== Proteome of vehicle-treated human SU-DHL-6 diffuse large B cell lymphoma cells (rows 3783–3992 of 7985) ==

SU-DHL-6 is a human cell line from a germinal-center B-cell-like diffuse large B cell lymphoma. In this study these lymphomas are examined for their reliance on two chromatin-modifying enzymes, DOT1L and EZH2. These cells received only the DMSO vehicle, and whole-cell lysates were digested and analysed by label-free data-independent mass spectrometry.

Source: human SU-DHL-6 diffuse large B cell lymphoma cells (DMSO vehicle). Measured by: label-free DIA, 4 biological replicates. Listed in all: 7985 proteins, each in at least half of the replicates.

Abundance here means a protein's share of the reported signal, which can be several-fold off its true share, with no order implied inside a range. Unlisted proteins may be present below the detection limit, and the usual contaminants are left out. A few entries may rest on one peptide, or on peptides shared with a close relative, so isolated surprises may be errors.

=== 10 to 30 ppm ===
ABCC1 Multidrug resistance-associated protein 1
ABHD11 sn-1-specific diacylglycerol lipase ABHD11
ABHD12 Lysophosphatidylserine lipase ABHD12
ABRAXAS2 BRISC complex subunit Abraxas 2
ACTR10 Actin-related protein 10
ACTR5 Actin-related protein 5
ALG13 UDP-N-acetylglucosamine transferase subunit ALG13
ALG8 Dolichyl pyrophosphate Glc1Man9GlcNAc2 alpha-1,3-glucosyltransferase
ANKH Mineralization regulator ANKH
ANKMY2 Ankyrin repeat and MYND domain-containing protein 2
ARAF Serine/threonine-protein kinase A-Raf
ARHGAP4 Rho GTPase-activating protein 4
ARIH2 E3 ubiquitin-protein ligase ARIH2
ARL2 ADP-ribosylation factor-like protein 2
ARRB2 Beta-arrestin-2
ATG13 Autophagy-related protein 13
ATP6V0C V-type proton ATPase 16 kDa proteolipid subunit c
BAZ2A Bromodomain adjacent to zinc finger domain protein 2A
BCL11A BCL11 transcription factor A
BUB1 Mitotic checkpoint serine/threonine-protein kinase BUB1
BUB1B Mitotic checkpoint serine/threonine-protein kinase BUB1 beta
C11orf54 Ester hydrolase C11orf54
CASP1 Caspase-1
CASP9 Caspase-9
CBL E3 ubiquitin-protein ligase CBL
CC2D1B Coiled-coil and C2 domain-containing protein 1B
CCDC134 Coiled-coil domain-containing protein 134
CCNT2 Cyclin-T2
CDC20 Cell division cycle protein 20 homolog
CDIPT CDP-diacylglycerol--inositol 3-phosphatidyltransferase
CHD7 Chromodomain-helicase-DNA-binding protein 7
CHD8 Chromodomain-helicase-DNA-binding protein 8
CIC Protein capicua homolog
CKS1B Cyclin-dependent kinases regulatory subunit 1
CLASRP CLK4-associating serine/arginine rich protein
CNOT2 CCR4-NOT transcription complex subunit 2
COMMD7 COMM domain-containing protein 7
CRELD2 Protein disulfide isomerase CRELD2
CRK Adapter molecule crk
CWF19L2 CWF19-like protein 2
CYB5R4 Cytochrome b5 reductase 4
CYBA Cytochrome b-245 light chain
CYP51A1 Lanosterol 14-alpha demethylase
DCAF1 DDB1- and CUL4-associated factor 1
DCUN1D5 DCN1-like protein 5
DOCK7 Dedicator of cytokinesis protein 7
DTL Denticleless protein homolog
DTNBP1 Dysbindin
DYM Dymeclin
DYRK1A Dual specificity tyrosine-phosphorylation-regulated kinase 1A
EEF2K Eukaryotic elongation factor 2 kinase
ELP2 Elongator complex protein 2
EMC7 Endoplasmic reticulum membrane protein complex subunit 7
ENAH Protein enabled homolog
EPS15L1 Epidermal growth factor receptor substrate 15-like 1
ERI1 3'-5' exoribonuclease 1
ERLIN2 Erlin-2
ESF1 ESF1 homolog
FAM118B Protein FAM118B
FAM136A Protein FAM136A
FBXL18 F-box/LRR-repeat protein 18
FN1 Fibronectin
GALE UDP-glucose 4-epimerase
GCAT 2-amino-3-ketobutyrate coenzyme A ligase, mitochondrial
GEMIN2 Gem-associated protein 2
GEMIN6 Gem-associated protein 6
GFM2 Ribosome-releasing factor 2, mitochondrial
GLA Alpha-galactosidase A
GNPDA1 Glucosamine-6-phosphate deaminase 1
GPD1L Glycerol-3-phosphate dehydrogenase 1-like protein
GRN Progranulin
GTF2H1 General transcription factor IIH subunit 1
GTF2H3 General transcription factor IIH subunit 3
HDAC5 Histone deacetylase 5
HLA-DQB1 HLA class II histocompatibility antigen, DQ beta 1 chain
HSDL1 Inactive hydroxysteroid dehydrogenase-like protein 1
HSF1 Heat shock factor protein 1
IFT27 Intraflagellar transport protein 27 homolog
IKBKB Inhibitor of nuclear factor kappa-B kinase subunit beta
IL16 Pro-interleukin-16
INF2 Inverted formin-2
ING4 Inhibitor of growth protein 4
INPP5B Type II inositol 1,4,5-trisphosphate 5-phosphatase
IQGAP2 Ras GTPase-activating-like protein IQGAP2
ITGB7 Integrin beta-7
JADE3 Protein Jade-3
KIF22 Kinesin-like protein KIF22
KIFBP KIF-binding protein
KNSTRN Small kinetochore-associated protein
LAMTOR5 Ragulator complex protein LAMTOR5
LNPK Endoplasmic reticulum junction formation protein lunapark
LPXN Leupaxin
MARK3 MAP/microtubule affinity-regulating kinase 3
MBOAT7 Membrane-bound acylglycerophosphatidylinositol O-acyltransferase MBOAT7
MECR Enoyl-[acyl-carrier-protein] reductase, mitochondrial
MED17 Mediator of RNA polymerase II transcription subunit 17
MED27 Mediator of RNA polymerase II transcription subunit 27
METTL14 N(6)-adenosine-methyltransferase non-catalytic subunit METTL14
METTL3 N(6)-adenosine-methyltransferase catalytic subunit METTL3
MICAL3 [F-actin]-monooxygenase MICAL3
MIS18BP1 Mis18-binding protein 1
MON1B Vacuolar fusion protein MON1 homolog B
MON2 Protein MON2 homolog
MPLKIP M-phase-specific PLK1-interacting protein
MRPL41 Large ribosomal subunit protein mL41
MRPL50 Large ribosomal subunit protein mL50
MS4A1 B-lymphocyte antigen CD20
MSTO1 Protein misato homolog 1
MTHFR Methylenetetrahydrofolate reductase (NADPH)
MTHFSD Methenyltetrahydrofolate synthase domain-containing protein
MTR Methionine synthase
MYEF2 Myelin expression factor 2
NABP2 SOSS complex subunit B1
NBAS NBAS subunit of NRZ tethering complex
NDUFA11 NADH dehydrogenase [ubiquinone] 1 alpha subcomplex subunit 11
NDUFA5 NADH dehydrogenase [ubiquinone] 1 alpha subcomplex subunit 5
NEK1 Serine/threonine-protein kinase Nek1
NFU1 NFU1 iron-sulfur cluster scaffold homolog, mitochondrial
NIPBL Nipped-B-like protein
NOL8 Nucleolar protein 8
NPTN Neuroplastin
NSUN4 5-cytosine rRNA methyltransferase NSUN4
NUBP2 Cytosolic Fe-S cluster assembly factor NUBP2
P2RY8 S-geranylgeranyl-glutathione receptor P2RY8
PALD1 Paladin
PANK4 4'-phosphopantetheine phosphatase
PAXIP1 PAX-interacting protein 1
PHF3 PHD finger protein 3
PHKB Phosphorylase b kinase regulatory subunit beta
PIH1D1 PIH1 domain-containing protein 1
PLCL2 Inactive phospholipase C-like protein 2
PLD3 5'-3' exonuclease PLD3
PLEKHF2 Pleckstrin homology domain-containing family F member 2
POLR2G DNA-directed RNA polymerase II subunit RPB7
POLR2J/POLR2J2/POLR2J3 DNA-directed RNA polymerase II subunit RPB11-a
POLR3C DNA-directed RNA polymerase III subunit RPC3
PPFIBP1 Liprin-beta-1
PPIE Peptidyl-prolyl cis-trans isomerase E
PRAG1 Inactive tyrosine-protein kinase PRAG1
PRKACB cAMP-dependent protein kinase catalytic subunit beta
PRKAG1 5'-AMP-activated protein kinase subunit gamma-1
PRMT3 Protein arginine N-methyltransferase 3
PROSER2 Proline and serine-rich protein 2
PRR12 Proline-rich protein 12
PSD4 PH and SEC7 domain-containing protein 4
PTEN Phosphatidylinositol 3,4,5-trisphosphate 3-phosphatase and dual-specificity protein phosphatase PTEN
PTP4A2 Protein tyrosine phosphatase type IVA 2
PUM1 Pumilio homolog 1
PUS7L Pseudouridylate synthase PUS7L
PXMP2 Peroxisomal membrane protein 2
RAB43 Ras-related protein Rab-43
RABEP2 Rab GTPase-binding effector protein 2
RABGGTA Geranylgeranyl transferase type-2 subunit alpha
RABIF Guanine nucleotide exchange factor MSS4
RAD18 E3 ubiquitin-protein ligase RAD18
RAD51AP1 RAD51-associated protein 1
RBM38 RNA-binding protein 38
RDH13 Retinol dehydrogenase 13
RDH14 Retinol dehydrogenase 14
RETREG3 Reticulophagy regulator 3
RFX1 MHC class II regulatory factor RFX1
RGS19 Regulator of G-protein signaling 19
RIC8B Chaperone Ric-8B
RPS6KA4 Ribosomal protein S6 kinase alpha-4
RRAGC Ras-related GTP-binding protein C
RRAS2 Ras-related protein R-Ras2
RRP7A Ribosomal RNA-processing protein 7 homolog A
RUSF1 RUS family member 1
SACS Sacsin
SBNO1 Protein strawberry notch homolog 1
SCARB2 Lysosome membrane protein 2
SCYL2 SCY1-like protein 2
SEC24B Protein transport protein Sec24B
SENP7 Sentrin-specific protease 7
SETX Probable helicase senataxin
SHC1 SHC-transforming protein 1
SLC20A1 Sodium-dependent phosphate transporter 1
SLC27A4 Long-chain fatty acid transport protein 4
SLC35B2 Adenosine 3'-phospho 5'-phosphosulfate transporter 1
SOS1 Son of sevenless homolog 1
SRFBP1 Serum response factor-binding protein 1
STXBP3 Syntaxin-binding protein 3
TBL2 Transducin beta-like protein 2
THTPA Thiamine-triphosphatase
TLE5 TLE family member 5
TLK2 Serine/threonine-protein kinase tousled-like 2
TM9SF3 Transmembrane 9 superfamily member 3
TMEM102 Transmembrane protein 102
TMEM14C Transmembrane protein 14C
TMT1A Thiol S-methyltransferase TMT1A
TNFAIP3 Tumor necrosis factor alpha-induced protein 3
TOE1 Target of EGR1 protein 1
TPRKB EKC/KEOPS complex subunit TPRKB
TRAPPC12 Trafficking protein particle complex subunit 12
TRIM33 E3 ubiquitin-protein ligase TRIM33
TRMT13 tRNA:m(4)X modification enzyme TRM13 homolog
UBE2R2 Ubiquitin-conjugating enzyme E2 R2
URB1 Nucleolar pre-ribosomal-associated protein 1
VKORC1L1 Vitamin K epoxide reductase complex subunit 1-like protein 1
VPS37A Vacuolar protein sorting-associated protein 37A
VPS39 Vam6/Vps39-like protein
WDR26 WD repeat-containing protein 26
WDR41 WD repeat-containing protein 41
WDR76 WD repeat-containing protein 76
WWP2 NEDD4-like E3 ubiquitin-protein ligase WWP2
YRDC Threonylcarbamoyl-AMP synthase
ZBED1 E3 SUMO-protein ligase ZBED1
ZC3HC1 Zinc finger C3HC-type protein 1
ZNF512 Zinc finger protein 512
ZSCAN25 Zinc finger and SCAN domain-containing protein 25